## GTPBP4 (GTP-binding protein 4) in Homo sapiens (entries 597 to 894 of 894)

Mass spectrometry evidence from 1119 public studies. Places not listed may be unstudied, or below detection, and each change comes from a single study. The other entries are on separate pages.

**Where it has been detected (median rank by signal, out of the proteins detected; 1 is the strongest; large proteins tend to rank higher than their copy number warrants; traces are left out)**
• BeWo b30 cells  #2400 of 4000 (1 study)
• IMR-32 cells  #2100 of 3200 (1 study)
• WaGa cells (Homo sapiens with Merkel cell polyomavirus)  #2500 of 4200 (1 study)
• hepatocyte spheroids  #2100 of 3100 (1 study)
• cortical organoids  #2700 of 4900 (3 studies, 1800 to 3000)
• medulloblastoma  #3400 of 7700 (2 studies, 2200 to 4600)
• vertebra  #2900 of 5700 (1 study)
• differentiated neurons  #2200 of 3200 (1 study)
• skeletal muscle fibers  #2200 of 3200 (1 study)
• iPSC-derived cortical neurons  #2900 of 5500 (2 studies, 2700 to 3000)
• intermediate monocytes  #2500 of 4100 (1 study)
• Tig120 fibroblasts  #2300 of 3500 (1 study)
• iPSC-derived podocytes  #2300 of 3400 (1 study)
• brain organoids (Homo sapiens with Oropouche virus)  #2900 of 5200 (1 study)
• brain  #3200 of 6300 (1 study)
• patient-derived glioblastoma cells  #2500 of 4100 (1 study)
• lung adenocarcinoma cells  #3400 of 7100 (2 studies, 2600 to 4200)
• colon  #2700 of 4400 (3 studies, 2600 to 3600)
• skin organoid epidermis  #3400 of 7100 (1 study)
• PeTa cells  #2400 of 3700 (1 study)
• HCC1937 cells  #2600 of 4100 (1 study)
• DKFZ-BT40 cells  #3100 of 5600 (1 study)
• MDA-MB-415 cells  #2600 of 4000 (1 study)
• 2-cell embryo  #3200 of 6100 (1 study)
• skull bone marrow  #2700 of 4300 (1 study)
• coronary artery smooth muscle cells  #2600 of 3800 (1 study)
• primary hepatocytes  #3100 of 5400 (2 studies, 2900 to 3300)
• dentate gyrus  #3000 of 4900 (1 study)
• bronchial epithelial cells (Homo sapiens with Severe acute respiratory syndrome-related coronavirus)  #3100 of 5400 (1 study)
• skull  #3000 of 5100 (1 study)
• liver  #3100 of 5100 (9 studies, middle half 2500 to 3400)
• DKFZ-BT66 cells  #3300 of 5700 (1 study)
• dermal lymphatic endothelial cells  #3100 of 4600 (1 study)
• differentiated neural progenitor cells  #3500 of 5900 (1 study)
• nasal epithelium ALI culture (Homo sapiens with Severe acute respiratory syndrome coronavirus 2)  #3000 of 4300 (1 study)
• bronchial epithelial cells (Homo sapiens with Severe acute respiratory syndrome coronavirus 2)  #3400 of 5400 (1 study)
• placenta barrier model  #3900 of 7000 (1 study)
• colon goblet cells  #3800 of 6800 (1 study)
• pancreatic stroma  #3400 of 5300 (1 study)
• lung microvascular endothelial cells  #3200 of 4600 (1 study)
• kidney cortex  #3700 of 6200 (1 study)
• cultured adipocytes  #3800 of 6000 (1 study)
• thoracic aorta  #4000 of 6800 (1 study)
• germinal vesicle oocytes  #3800 of 6000 (1 study)
• prefrontal cortex  #4700 of 8500 (1 study)
• jejunal mucosa  #4300 of 6400 (1 study)
• white matter  #4500 of 6900 (1 study)
• jejunal enterocytes  #4300 of 6200 (1 study)

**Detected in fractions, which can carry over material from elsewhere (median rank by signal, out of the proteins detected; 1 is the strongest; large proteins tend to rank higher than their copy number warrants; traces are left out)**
• H1299 cells, nuclear inclusions  #8 of 3300 (1 study)
• NCI-H358 tumoroids, extracellular matrix extract  #46 of 2500 (1 study)
• HEK293 cells, chromatin  #84 of 4500 (1 study)
• RPE1 cells, chromatin  #91 of 4600 (1 study)
• HEK293 cells, polysome fractions 11-20  #85 of 2300 (1 study)
• foreskin fibroblasts, nucleus  #120 of 4500 (1 study)
• Huh7 cells, nucleus  #170 of 4200 (1 study)
• HEK293T cells, polyG inclusions  #71 of 520 (1 study)
• KBM-7 cells, chromatin  #190 of 3200 (1 study)
• HAP1 cells, nucleus  #190 of 2400 (1 study)
• HEK293T cells, microsomes  #310 of 6400 (1 study)
• fibroblasts, nucleus (Homo sapiens with Murine respirovirus)  #330 of 6600 (1 study)
• fibroblasts, nucleus  #330 of 6600 (1 study)
• HEK293 cells, polysome fractions 9-10  #240 of 2900 (1 study)
• HCT116 cells, nucleus  #260 of 3100 (4 studies, 120 to 520)
• metastatic melanoma tissue, extracellular vesicles  #430 of 6000 (1 study)
• HCT116 cells, nucleoli  #170 of 970 (1 study)
• HEK293 cells, Sarkosyl-soluble fraction  #330 of 3300 (1 study)
• keratinocytes, integrin adhesion complexes  #220 of 1500 (1 study)
• HEK293F cells, nucleus  #420 of 5100 (1 study)
• PNT2 cells, membranes  #340 of 3000 (1 study)
• coronary artery endothelial cells, nucleus  #220 of 1200 (1 study)
• SK-BR-3 cells, membranes  #320 of 2500 (1 study)
• IMR-90 cells, insoluble fraction  #560 of 7300 (1 study)
• rhabdomyosarcoma cells, membranes  #440 of 4500 (1 study)
• REH cells, cell surface  #320 of 2300 (1 study)
• RS4;11 cells, cell surface  #340 of 2600 (1 study)
• ARH-77 cells, cell surface  #350 of 2500 (1 study)
• U2OS cells, chromatin  #500 of 4400 (2 studies, 230 to 760)
• MIA PaCa-2 cells, membranes  #360 of 2300 (1 study)
• MDA-MB-231 cells, nucleus  #520 of 4600 (1 study)
• mammary epithelial cells, ribosomes  #230 of 880 (1 study)
• KOPN-8 cells, cell surface  #370 of 2100 (1 study)
• naive pluripotent stem cells, chromatin  #610 of 5600 (1 study)
• HEK293 cells, nucleoplasm  #480 of 3400 (1 study)
• BV-173 cells, cell surface  #420 of 2500 (1 study)
• BEL-1 cells, cell surface  #400 of 2300 (1 study)
• HCT116 cells, membranes  #420 of 2400 (1 study)
• HEK293F cells, sucrose cushion pellet  #410 of 2000 (1 study)
• AMO-1 cells, cell surface  #500 of 3000 (2 studies, 440 to 570)
• RPE1 cells, DNA-protein cross-links  #430 of 2200 (1 study)
• HL-60 cells, nucleus  #340 of 1300 (1 study)
• iPSC-derived cardiac fibroblast matrix, decellularized extracellular matrix  #710 of 5700 (1 study)
• breast cancer bone metastatic cells, Dact1 condensates  #310 of 1100 (1 study)
• SEM cells, cell surface  #460 of 2400 (1 study)
• HEK293T cells, extracellular vesicles  #620 of 4200 (1 study)
• SUP-B15 cells, cell surface  #470 of 2300 (1 study)
• U2OS cells, nucleus  #550 of 3100 (1 study)
• RPMI 8226 cells, cell surface  #540 of 2900 (2 studies, 470 to 600)
• EBV B lymphoblastoid cells, cell surface  #530 of 2700 (1 study)
• L363 cells, cell surface  #570 of 3000 (1 study)
• kidney tubulointerstitium, extracellular matrix-enriched fraction  #420 of 1500 (1 study)
• SU-DHL-5 cells, chromatin  #630 of 3400 (1 study)
• virions (Zaire ebolavirus with Homo sapiens)  #630 of 3300 (1 study)
• TOM-1 cells, cell surface  #540 of 2300 (1 study)
• engineered vascular tissue, ECM-enriched extract (guanidine)  #1000 of 7800 (1 study)
• MM.1S cells, cell surface  #680 of 2900 (1 study)
• NCI-H358 cells in decellularized lung scaffold, extracellular matrix extract (Homo sapiens with Rattus norvegicus)  #690 of 3000 (1 study)
• NGP cells, plasma membrane  #940 of 5500 (1 study)
• kidney organoids, extracellular matrix  #860 of 3500 (1 study)
• K562 cells, lysosomal insoluble fraction  #880 of 3600 (1 study)
• Caco-2 cells, membranes  #780 of 2600 (1 study)
• LAPC-4 cells, extracellular vesicles  #1200 of 5600 (1 study)
• BLaER1 cells, chromatin  #1200 of 4800 (1 study)
• NCCIT cells, membranes  #970 of 3400 (1 study)
• NLF cells, plasma membrane  #1200 of 4300 (1 study)
• 16HBE14o- cells, microvesicles  #1100 of 3800 (1 study)
• Huh7 cells, cytoplasm  #1500 of 5700 (1 study)
• SK-N-AS cells, plasma membrane  #1300 of 4400 (1 study)
• fibroblasts, organelles  #1800 of 6700 (1 study)

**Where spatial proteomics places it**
• nucleus  U2OS cells, NCI-H1568 cells, NCI-H1975 cells, NCI-H727 cells, Flp-In 293 cells, MRC-5 cells, liver, SGBS adipocytes, SGBS preadipocytes, iNeurons, HCT116 cells, CFBE41o- cells

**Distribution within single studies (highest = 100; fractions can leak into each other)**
• HCC2157 cells 100, HCC1599 cells 72, MDA-MB-231 cells 58, BT-549 cells 57, down to SUM185PE cells 49
• induced pluripotent stem cells 100, embryoid bodies 90, foreskin fibroblasts 46
• Kasumi-1 cells 100, UT-7 cells 71, HEL92.1.7 cells 71, KG-1 cells 71, down to SET-2 cells 32
• KYSE-270 cells 100, SU.86.86 cells 82, TT cells 55, COR-L24 cells 26
• 2102Ep cells 100, embryonic stem cells 57, foreskin fibroblasts 18
• induced pluripotent stem cells 100, iPSC-derived endothelial cells 28, HUVEC 24
• fractions of trophectoderm stem cells: whole 100, nanovesicles 88
• HCT116 cells 100, HEK293T cells 72, RPE1 cells 54, U2OS cells 37
• HLF cells 100, PLC/PRF/5 cells 98, HLE cells 97, HepG2 cells 92, down to SNU-182 cells 43
• NCI-H2030 cells 100, SK-MEL-147 cells 90, BLM cells 88, SK-MEL-2 cells 81, down to NCI-H1975 cells 41
• MIA PaCa-2 cells 100, SW1990 cells 78, PANC-1 cells 76, AsPC-1 cells 61, down to Panc 10.05 cells 45
• HLF cells 100, PLC/PRF/5 cells 99, HLE cells 97, HepG2 cells 92, down to SNU-182 cells 43
• GIN28 cells 100, astrocytes 74, GIN8 cells 66, GIN31 cells 40
• astrocytes membranes 100, GIN8 cells membranes 53, GIN31 cells membranes 47, GIN28 cells membranes 46
• ES-2 cells 100, OVSAHO cells 77, A2780 cells 72, JHOC-5 cells 68, down to KURAMOCHI cells 35
• fractions of neural stem cells: nucleus 100, whole 39, cytosol 32
• K562 cells 100, MOLM-16 cells 34, NOMO-1 cells 19
• fractions of HEK293T cells: microsomes 100, REEP5-positive ER membrane vesicles 40, whole 23
• fractions of MDA-MB-231 cells: small extracellular vesicles 100, blebbisomes 64, large extracellular vesicles 49, motile vesicles 27

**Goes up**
• CR-1-31-B (10 nM, 36 h) vs DMSO — human A375 melanoma cells — 1.6-fold (n=4)
• CR-1-31-B (10 nM, 36 h) vs DMSO — BRAF-inhibitor-resistant human A375R melanoma cells selected with PLX4032 — 1.5-fold (n=4)
• EBV infection (2 days) vs uninfected — primary B cells isolated from human peripheral blood and cultured — 1.7-fold (n=3)
• EBV infection (4 days) vs uninfected — primary B cells isolated from human peripheral blood and cultured — 1.3-fold (n=3)
• TNFa-mix vs untreated — human Caco-2 cells — 1.6-fold (n=6)
• alpha variant SARS-CoV-2 (7 days) vs not infected — human Calu-3 lung adenocarcinoma cells — 1.4-fold (n=3)
• anti-CD3/CD28 activation (12 h) vs unstimulated — human CD4+ T cells isolated from peripheral blood — 2.1-fold (n=3)
• colon tumour vs non-tumour mucosa — extracellular vesicles isolated from the interstitium of human colon tissue — 3.6-fold (n=10)
• primary colorectal cancer tumour vs normal colon tissue — formalin-fixed paraffin-embedded tissue from colorectal cancer patients — 1.7-fold (n=16)
• colorectal cancer tumor vs adjacent normal tissue — colon tissue from colorectal cancer patients — 3.6-fold (n=45)
• invasive carcinoma vs FOXJ1-negative epithelium — laser-microdissected epithelial cells from human fallopian tube lesions and high-grade serous carcinoma — 1.5-fold (n=6)
• narciclasine (24 h) vs DMSO — human HMC3 microglial cells — 1.6-fold (n=3)
• iPSC 201B7 vs parental dermal fibroblasts — human induced pluripotent stem cells 201B7 vs human dermal fibroblasts HDF1388 in culture — 2.6-fold (n=3)
• Crohn's disease vs healthy control — intestinal biopsies (ileum or colon) from newly diagnosed, treatment-naive patients and healthy controls — 1.6-fold (n=67)
• activation for 18 h vs unstimulated — human Jurkat T cells — 1.8-fold (n=3)
• hepatocellular carcinoma tumor vs adjacent non-tumor tissue — liver tissue from patients with hepatocellular carcinoma — 2.2-fold (n=124)
• hepatocellular carcinoma tumor vs adjacent non-tumorous liver — immune cell-depleted cell pellets (tumor, hepatocyte and stromal cells) from liver tissue of patients with hepatocellular carcinoma — 2.9-fold (n=29)
• lung tumor vs normal tumor-adjacent tissue — lung tissue of non-small cell lung cancer patients — 1.6-fold (n=25)
• stimulation (anti-CD3/CD28, IL-12, IL-18, 18 h) vs IL-2 only — IL-2 expanded human MAIT cells isolated from blood and cultured — 1.8-fold (n=4)
• CPYPP (10 µM, 24 h) vs untreated — human MDA-MB-435 cells — 2-fold (n=2)
• PRLX-93936 (500 nM, 10 h) vs DMSO — human PANC-1 pancreatic cancer cells — 1.8-fold (n=3)
• cisplatin-induced drug-resistant cells vs parental — single human PC3 prostate cancer cells — 1.7-fold (n=72)
• 12 h after enzymatic dissociation vs undissociated monolayer — human induced pluripotent stem cell-derived retinal pigment epithelium monolayers — 1.7-fold (n=3)
• 48 h after enzymatic dissociation vs undissociated monolayer — human induced pluripotent stem cell-derived retinal pigment epithelium monolayers — 1.5-fold (n=3)
• SW620 vs SW480 cells — human SW620 colorectal adenocarcinoma cells vs human SW480 colorectal adenocarcinoma cells — 1.4-fold (n=3)
• chronic vs acute stimulation at day 6 — in vitro stimulated primary human T cells — 1.8-fold (n=3)
• chronic vs acute stimulation at day 8 — in vitro stimulated primary human T cells — 2-fold (n=3)
• H2O2 (60 min) vs untreated — chromatin fraction of human U2OS cells — 1.6-fold (n=4)
• TBXT-inhibiting DARPin D4 vs control DARPin E3_5, both with non-targeting sgRNA — human UM-Chor1 chordoma cells expressing Cas9 — 1.8-fold (n=3)
• TBXT-inhibiting DARPin D4 vs control DARPin E3_5, both with IGFBP3 knockout — human UM-Chor1 chordoma cells expressing Cas9 — 1.6-fold (n=3)

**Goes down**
• 22Rv1 prostate cancer cells vs benign RWPE-1 cells, both in MEM — human 22Rv1 prostate cancer cells vs human RWPE-1 benign prostate epithelial cells — 1.5-fold (n=3)
• 24 h after induction vs uninduced, both DMSO vehicle — chromatin fraction of human BLaER1 cells — 2-fold (n=3)
• prototypic OROV BeAn infection vs mock — brain organoids derived from human induced pluripotent stem cells — 1.6-fold (n=3)
• SARS-CoV-2 infection vs mock, both vehicle-treated — primary normal human bronchial epithelial cells (NHBE) grown in culture — 1.5-fold (n=6)
• hESC-macrophage engraftment vs no macrophages, day 3 — engineered cardiac microtissues from human embryonic stem cell-derived cardiomyocytes and fibroblasts — 1.7-fold (n=7)
• day 43 vs day 0 of differentiation — human cerebral organoids derived from stem cells — 1.8-fold (n=4)
• day 70 vs day 0 of differentiation — human cerebral organoids derived from stem cells — 2.1-fold (n=4)
• day 120 vs day 0 of differentiation — human cerebral organoids derived from stem cells — 2-fold (n=4)
• cortical organoids (IDMA medium) vs undifferentiated iPSCs — 10-week cortical organoids differentiated from human induced pluripotent stem cells vs human induced pluripotent stem cells (UCLiOO017-A-1 line) — 4.4-fold (n=3)
• cortical organoids (BrainPhys medium) vs undifferentiated iPSCs — 10-week cortical organoids differentiated from human induced pluripotent stem cells vs human induced pluripotent stem cells (UCLiOO017-A-1 line) — 3.8-fold (n=3)
• STM METTL3 inhibitor vs DMSO — cultured human cells — 1.5-fold (n=4)
• 14 days of differentiation (PBS) vs undifferentiated — human neural stem cells differentiated in culture for 14 days vs human neural stem cells in culture — 1.5-fold (n=3)
• 30 days of differentiation vs undifferentiated stem cells — human neocortex-derived neuroepithelial stem cell cultures — 2-fold (n=3)
• 60 days of differentiation vs undifferentiated stem cells — human neocortex-derived neuroepithelial stem cell cultures — 1.8-fold (n=3)
• 90 days of differentiation vs undifferentiated stem cells — human neocortex-derived neuroepithelial stem cell cultures — 2.6-fold (n=3)
• 120 days of differentiation vs undifferentiated stem cells — human neocortex-derived neuroepithelial stem cell cultures — 2.4-fold (n=2)
• embryoid body differentiation vs undifferentiated stem cells — embryoid bodies differentiated from human H9 embryonic stem cells vs human H9 embryonic stem cells — 1.3-fold (n=3)
• embryoid body differentiation vs undifferentiated stem cells — embryoid bodies differentiated from human HS980 embryonic stem cells vs human HS980 embryonic stem cells — 1.4-fold (n=3)
• doxycycline-induced EWSR1-FLI1 knockdown vs untreated — human EW-7 Ewing sarcoma cells with doxycycline-inducible EWSR1-FLI1 shRNA — 1.8-fold (n=3)
• neoplastic parenchyma vs histologically healthy acinar parenchyma — microdissected parenchymal regions of pancreas from pancreatic ductal adenocarcinoma patients — 6.3-fold (n=9)
• YRDC knockdown vs control knockdown, both in high threonine medium — human GSC456 glioblastoma stem cells — 1.3-fold (n=4)
• chronic heat stress 39 °C for 4 days vs 37 °C, Hsp90α knockout — human HEK293T cells — 1.9-fold (n=3)
• chronic heat stress 39 °C for 4 days vs 37 °C, Hsp90β knockout — human HEK293T cells — 1.9-fold (n=3)
• cysteine-free medium vs complete medium (24 h) — human HEK293T cells — 1.7-fold (n=4)
• day 12 of hepatogenic differentiation vs day 0 undifferentiated — human induced pluripotent stem cells undergoing hepatogenic differentiation — 4-fold (n=4)
• day 12 of HC3X differentiation vs day 0 undifferentiated — human induced pluripotent stem cells undergoing hepatogenic differentiation — 5.4-fold (n=4)
• day 20 of HC3X differentiation vs day 0 undifferentiated — human induced pluripotent stem cells undergoing hepatogenic differentiation — 4.9-fold (n=4)
• ATRA (10 µM, 72 h) vs no ATRA, wild type — human HL-60 cells — 3.5-fold (n=2)
• miR-940 overexpression vs control pre-miR transfection — human HT-1080 fibrosarcoma cells — 1.6-fold (n=4)
• ionizing radiation-induced senescence vs proliferating cells — human hTERT RPE-1 retinal pigment epithelial cells — 2-fold (n=4)
• day 7 vs day 0 of differentiation — human imBMEP-A immortalized bone marrow erythroid progenitor cells — 10-fold (n=8)
• induced hepatocytes vs iPSCs, both control — induced hepatocytes differentiated from human iPSCs in culture vs human induced pluripotent stem cells — 1.7-fold (n=5)
• differentiation time point 10 vs time point 1 — human iPSC-derived NGN2-induced glutamatergic neurons — 2.4-fold (n=2)
• day 6 vs day 0 of neuronal differentiation — H9 human embryonic stem cells differentiating into induced neurons by NGN2 induction — 1.4-fold (n=2)
• day 8 vs day 0 of neuronal differentiation — H9 human embryonic stem cells differentiating into induced neurons by NGN2 induction — 1.5-fold (n=2)
• day 10 vs day 0 of neuronal differentiation — H9 human embryonic stem cells differentiating into induced neurons by NGN2 induction — 1.9-fold (n=2)
• day 12 vs day 0 of neuronal differentiation — H9 human embryonic stem cells differentiating into induced neurons by NGN2 induction — 1.9-fold (n=2)
• day 7 of neuronal induction vs undifferentiated iPSCs — human iPSC-derived cells carrying doxycycline-inducible NGN2, cultured feeder-free — 2.2-fold (n=3)
• day 14 of neuronal induction vs undifferentiated iPSCs — human iPSC-derived cells carrying doxycycline-inducible NGN2, cultured feeder-free — 2.1-fold (n=3)
• day 60 vs day 5 of maturation, wild type — human iPSC-derived cardiomyocytes — 4-fold (n=3)
• iPSC-derived endothelial cells (day 21) vs undifferentiated iPSCs — human iPSC-derived endothelial cells vs human induced pluripotent stem cells — 2.7-fold (n=3)
• day 17 of differentiation vs day 0 — human induced pluripotent stem cells differentiated into keratinocytes in culture — 2.5-fold (n=5)
• day 10 of neuronal differentiation vs undifferentiated iPSCs — human KOLF2.1J iPSCs differentiated into neurons in culture — 2-fold (n=5)
• day 14 of neuronal differentiation vs undifferentiated iPSCs — human KOLF2.1J iPSCs differentiated into neurons in culture — 2.2-fold (n=5)
• day 21 of neuronal differentiation vs undifferentiated iPSCs — human KOLF2.1J iPSCs differentiated into neurons in culture — 2.2-fold (n=5)
• day 28 of neuronal differentiation vs undifferentiated iPSCs — human KOLF2.1J iPSCs differentiated into neurons in culture — 3-fold (n=5)
• apical-out suspension culture vs Matrigel culture, both in differentiation medium for 6 days — human jejunal enteroids derived from adult stem cells — 2-fold (n=4)
• PMA vs untreated, in SNORD91A-inactivated cells — human K562 cells with SNORD91A gene inactivated — 1.5-fold (n=4)
• heat shock (0 h recovery) vs mock shock — NP-40-soluble proteins of human K562 cells — 1.4-fold (n=3)
• heat shock (1 h recovery) vs mock shock — NP-40-soluble proteins of human K562 cells — 1.4-fold (n=3)
• heat shock (2 h recovery) vs mock shock — NP-40-soluble proteins of human K562 cells — 1.4-fold (n=3)
• ATP6V1E1 knockdown vs non-targeting control — lysosomes isolated by Lyso-IP from human K562 CRISPRi cells (total lysosomal extract) — 2-fold (n=3)
• hepatocellular carcinoma vs intrahepatic cholangiocarcinoma on normal liver — fresh-frozen tumour tissue from patients with liver or bile duct cancers — 4.7-fold (n=6)
• 10 nM R1881 vs ethanol vehicle — human LNCaP cells grown in charcoal-stripped serum medium — 1.6-fold (n=3)
• day 15 of differentiation vs day 0, wild type — human LUHMES cells differentiated towards neurons in culture — 4.7-fold (n=3)
• CL1-5 cell line vs CL1-0 cell line — membrane proteins from human lung adenocarcinoma cell lines — quantified only in CL1-0 (n=3)
• TGF-β1 (10 days) vs untreated — human MCF10A cells — 1.4-fold (n=2)
• CD44 siRNA knockdown vs control — human MDA-MB-231 breast cancer cells — 1.4-fold (n=3)
• palbociclib (7 days) vs DMSO, in serum-containing medium — human MDA-MB-231 breast cancer cells — 2.2-fold (n=2)
• palbociclib (7 days) vs DMSO, serum-free medium for the last 24 h — human MDA-MB-231 breast cancer cells — 1.7-fold (n=3)
• actinomycin D (18 h) vs untreated — human MDA-MB-231 breast cancer cells — 1.6-fold (n=5)
• MDA-MB-231 triple-negative breast cancer cells vs non-tumorigenic MCF-10A cells — human MDA-MB-231 breast cancer cells vs human MCF-10A breast epithelial cells — 1.6-fold (n=9)
• radioresistant vs parental (radiosensitive) — human MDA-MB-231 triple-negative breast cancer cells — 2-fold (n=3)
• 100 nM crenolanib vs DMSO control — extracellular vesicles secreted by human MOLM-14 acute myeloid leukemia cells — 1.6-fold (n=3)
• 10 nM crenolanib plus 50 nM HPI-1 vs DMSO control — extracellular vesicles secreted by human MOLM-14 acute myeloid leukemia cells — 1.5-fold (n=3)
• day 21 neural stem cells vs day 0 iPSCs — 3D neural stem cell spheroids derived from human SBAD2 iPSCs by neural induction vs human SBAD2 induced pluripotent stem cells — 3.6-fold (n=5)
• 5 uM brequinar (24 h) vs DMSO — human PaTu-8902 pancreatic cancer cells — 3.8-fold (n=3)
• 500 nM brequinar (7 days) vs DMSO — human PaTu-8902 pancreatic cancer cells — 1.5-fold (n=3)
• 5 uM brequinar (7 days) vs DMSO — human PaTu-8902 pancreatic cancer cells — 3.2-fold (n=3)
• 5 uM brequinar (24 h) vs DMSO — human PaTu-8988T pancreatic cancer cells — 1.5-fold (n=3)
• PC3 prostate cancer cells vs benign RWPE-1 cells, both in MEM — human PC3 prostate cancer cells vs human RWPE-1 benign prostate epithelial cells — 2.2-fold (n=3)
• day 3 vs day 0 of neuronal induction, 2D culture — human ReNcell neural stem cells differentiated into neurons — 1.8-fold (n=2)
• day 8 vs day 0 of neuronal induction, 2D culture — human ReNcell neural stem cells differentiated into neurons — 2.3-fold (n=2)
• day 18 vs day 0 of neuronal induction, 2D culture — human ReNcell neural stem cells differentiated into neurons — 2-fold (n=2)
• day 3 vs day 0 of neuronal induction, 3D culture — human ReNcell neural stem cells differentiated into neurons — 1.6-fold (n=2)
• retinoic acid then retinoic acid plus TPA in 10% FBS for 6 days vs undifferentiated — human SH-SY5Y neuroblastoma cells — 1.9-fold (n=3)
• retinoic acid then retinoic acid plus TPA in 3% FBS for 6 days vs undifferentiated — human SH-SY5Y neuroblastoma cells — 2.2-fold (n=3)
• oxaliplatin vs untreated, both with OGT knockdown — human SW620 colorectal cancer cells — 17-fold (n=3)
• PMA-differentiated M0 macrophages vs undifferentiated THP-1 monocytes — PMA-differentiated human THP-1 macrophages vs human THP-1 cells — 2.1-fold (n=3)

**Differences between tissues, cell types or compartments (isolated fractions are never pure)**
• embryonal carcinoma cells vs foreskin fibroblasts — Homo sapiens — 5.9-fold higher (n=3)
• immune-enriched vs tumor-enriched cellular neighborhood — archival FFPE triple-negative breast cancer tissue, laser-microdissected cellular neighborhoods — 2-fold lower (n=4)
• cancer-associated fibroblasts vs cancer cell lines — Homo sapiens — 2.3-fold lower (n=3)
• nucleus vs cytosol, resting cells — Homo sapiens CD4+ T cells — 2.7-fold higher (n=3)
• nucleus vs cytoplasm in mock-infected cells — Homo sapiens cultured cells — 23-fold higher (n=4)
• embryonic stem cells vs foreskin fibroblasts — Homo sapiens — 3.2-fold higher (n=3)
• fibroblasts vs iPSCs — Homo sapiens — 2.1-fold lower (n=3)
• foreskin fibroblasts vs H9 embryonic stem cells — Homo sapiens — 1.4-fold lower (n=3)
• foreskin fibroblasts vs HS980 embryonic stem cells — Homo sapiens — 1.4-fold lower (n=3)
• nuclear vs cytoplasmic fraction, mock-infected — Homo sapiens foreskin fibroblasts — 61-fold higher (n=3)
• nuclear fraction vs cytoplasmic fraction — Homo sapiens HEK293F cells — 12-fold higher (n=4)
• microsomes vs cell lysate — human HEK293T cells expressing cleavable epitope-tagged REEP5 — 3.5-fold higher (n=3)
• microsomes vs cell lysate — human HEK293T cells expressing cleavable epitope-tagged SEC61b — 2.4-fold higher (n=3)
• hepatic stellate cells vs hepatocytes — Homo sapiens — 3-fold higher (n=3)
• HUVECs vs iPSCs — Homo sapiens — 3.4-fold lower (n=3)
• KURAMOCHI vs OVSAHO cells — Homo sapiens — 2.2-fold lower (n=6)
• KURAMOCHI vs NIHOVCAR3 cells — Homo sapiens — 1.7-fold lower (n=6)
• KURAMOCHI vs CAOV3 cells — Homo sapiens — 1.8-fold lower (n=6)
• liver sinusoidal endothelial cells vs hepatocytes — Homo sapiens — 3-fold higher (n=3)
• MoVes vs small EVs — extracellular vesicles from human MDA-MB-231 breast cancer cells — 3.5-fold lower (n=3)
• nucleus vs whole cell input — human neural stem cells — 2.4-fold higher (n=4)
• nucleus vs cytosol — human neural stem cells — 3-fold higher (n=4)
• hSYN1::dTomato+ neurons vs SOX2::EGFP+ progenitors at day 40 — Homo sapiens — 1.3-fold lower (n=3)
• hSYN1::dTomato+ neurons vs SOX2::EGFP+ progenitors at day 60 — Homo sapiens — 1.3-fold lower (n=3)
• small membrane-bound remnants vs cell lysate — human SW620 colorectal cancer cells — quantified only in SW620 lysate (n=3)
• fibroblast-like synoviocytes vs mesenchymal stromal cells — Homo sapiens — 1.7-fold lower (n=5)

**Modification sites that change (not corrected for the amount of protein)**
• K103 acetylation (Q9BZE4): HDAC3 knockout with catalytically inactive HDAC3 vs wild type — human HAP1 cells — 1.8-fold higher (n=3)
• K111 acetylation (Q9BZE4): HDAC3 knockout with catalytically inactive HDAC3 vs wild type — human HAP1 cells — 1.6-fold higher (n=3)
• K142 acetylation (Q9BZE4): HDAC3 knockout with catalytically inactive HDAC3 vs wild type — human HAP1 cells — 1.4-fold higher (n=3)
• K181 acetylation (Q9BZE4): HDAC3 knockout with catalytically inactive HDAC3 vs wild type — human HAP1 cells — 1.5-fold higher (n=3)
• K36 acetylation (Q9BZE4): HDAC3 knockout with catalytically inactive HDAC3 vs wild type — human HAP1 cells — 1.4-fold higher (n=3)
• K52 acetylation (Q9BZE4): MS-275 (3 µM, 24 h) vs untreated — human HAP1 cells — 1.3-fold higher (n=3)
• K52 acetylation (Q9BZE4): HDAC3 knockout with catalytically inactive HDAC3 vs wild type — human HAP1 cells — 1.6-fold higher (n=3)
• K93 acetylation (Q9BZE4): HDAC3 knockout with catalytically inactive HDAC3 vs wild type — human HAP1 cells — 1.4-fold higher (n=3)
• S468 phosphorylation (Q9BZE4): DYRK1A(WT)-SFB overexpression vs parental — human RPE-1 retinal pigment epithelial cells — 1.8-fold higher (n=4)
• S468 phosphorylation (Q9BZE4): kinase-dead DYRK1A(K188R)-SFB vs wild-type DYRK1A-SFB overexpression — human RPE-1 retinal pigment epithelial cells — 2.4-fold lower (n=4)
• S468 and/or S470 phosphorylation (Q9BZE4): okadaic acid vs untreated — human retinal pigment epithelial cells — 1.5-fold lower (n=3)
• S468+S470 phosphorylation (Q9BZE4): 10 µM KBU2046 (4 h) vs vehicle — human PC3 prostate cancer cells — 2.4-fold lower (n=3)
• S470 phosphorylation (Q9BZE4): DYRK1A(WT)-SFB overexpression vs parental — human RPE-1 retinal pigment epithelial cells — 2-fold higher (n=4)
• S470 phosphorylation (Q9BZE4): kinase-dead DYRK1A(K188R)-SFB vs wild-type DYRK1A-SFB overexpression — human RPE-1 retinal pigment epithelial cells — 2.4-fold lower (n=4)
• S472 phosphorylation (Q9BZE4): USP7 inhibitor (2 h) vs untreated — human retinal pigment epithelial cells — 1.4-fold lower (n=3)
• S472 phosphorylation (Q9BZE4): okadaic acid vs untreated — human retinal pigment epithelial cells — 1.4-fold lower (n=3)
• S472 phosphorylation (Q9BZE4): MRTX1257 (72 h) vs DMSO — human SW837 colorectal cancer cells — 2.7-fold higher (n=4)
• S558 phosphorylation (Q9BZE4): 10% serum (10 min) vs untreated — human HepG2 cells — 210-fold lower (n=4)
• S558 phosphorylation (Q9BZE4): MRTX1257 (24 h) vs DMSO — human MIA PaCa-2 pancreatic cancer cells — 1.3-fold lower (n=4)
• S558 phosphorylation (Q9BZE4): vvDD-IL2 vaccinia virus infection vs mock — human PANC-1 pancreatic carcinoma cells — 1.4-fold lower (n=4)
• S558 phosphorylation (Q9BZE4): MRTX1257 (72 h) vs DMSO — human SW837 colorectal cancer cells — 1.3-fold lower (n=4)
• S563 phosphorylation (Q9BZE4): vvDD-IL2 vaccinia virus infection vs mock — human PANC-1 pancreatic carcinoma cells — 1.4-fold lower (n=4)
• S563 phosphorylation (Q9BZE4): copanlisib (24 h) vs vehicle control (24 h) — human pancreatic ductal adenocarcinoma cells — 2.3-fold lower (n=3)
• S578 phosphorylation (Q9BZE4): CT45 siRNA vs control siRNA, carboplatin — human 59M ovarian cancer cells — 3.5-fold lower (n=4)
• S578 phosphorylation (Q9BZE4): cisplatin for 24 h vs untreated, V5-CT45 cells — human OVCAR5 ovarian cancer cells — quantified only in CT45 untreated (n=4)